== FAM120C, Family with sequence similarity 120 member C, Bos taurus [A0A3Q1MIJ1] ==

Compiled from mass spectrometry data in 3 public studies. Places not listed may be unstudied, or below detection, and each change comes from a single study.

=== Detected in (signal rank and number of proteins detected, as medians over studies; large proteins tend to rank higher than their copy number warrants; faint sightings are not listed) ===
- granulosa cells [rank 2200 of 4100 (1 study)]
- anterior pituitary [rank 2300 of 3800 (1 study)]
- arcuate nucleus [rank 2600 of 4300 (1 study)]